# MDH1, Malate dehydrogenase, cytoplasmic in Gallus gallus

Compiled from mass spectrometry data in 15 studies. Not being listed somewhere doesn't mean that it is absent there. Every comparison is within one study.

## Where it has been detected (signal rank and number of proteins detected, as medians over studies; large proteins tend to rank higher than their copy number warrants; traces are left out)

* brain — #72 of 6300 (1 study)
* liver — #120 of 3300 (2 studies, 81 to 150)
* midbrain — #160 of 5800 (1 study)
* breast muscle — #82 of 840 (2 studies, 70 to 94)
* DF-1 cells — #160 of 2800 (1 study)
* DF-1 cells (Gallus gallus with Infectious bursal disease virus) — #170 of 2900 (1 study)
* chondrogenic micromass culture — #260 of 5900 (1 study)
* upper beak epithelium — #150 of 1500 (1 study)
* DT40 cells — #370 of 5100 (2 studies, 320 to 410)
* skeletal muscle — #170 of 1000 (1 study)
* bursa of Fabricius (Gallus gallus with Reticuloendotheliosis virus) — #420 of 5600 (1 study)
* egg tooth — #260 of 1400 (1 study)
* blood plasma — #180 of 660 (1 study)
* embryonic fibroblasts — #430 of 2300 (1 study)

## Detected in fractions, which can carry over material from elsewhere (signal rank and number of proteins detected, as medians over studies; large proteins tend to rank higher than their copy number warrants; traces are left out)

* pectoralis major muscle, sarcoplasmic reticulum — #130 of 1700 (1 study)
* DT40 cells, chromatin — #1300 of 4200 (1 study)

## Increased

* chondrogenic micromass cultures from chicken embryonic limb bud chondroprogenitor cells | day 6 vs day 1 of chondrogenic culture | 1.7-fold (n=3)